**Peptidase, M20D family (CD630_10860) in Clostridioides difficile**

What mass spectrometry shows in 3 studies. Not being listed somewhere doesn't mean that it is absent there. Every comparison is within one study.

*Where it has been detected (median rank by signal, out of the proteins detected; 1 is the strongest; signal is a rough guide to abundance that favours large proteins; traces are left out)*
- cultured cells — no. 340 of 1600 (3 studies, 220 to 1200)
- cultured cells (Clostridioides difficile with Agathobacter rectalis) — no. 860 of 1700 (1 study)

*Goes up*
- co-culture with Agathobacter rectalis vs mono-culture, in Clostridioides difficile 630 grown anaerobically in mGAM medium: 1.9x (n=4)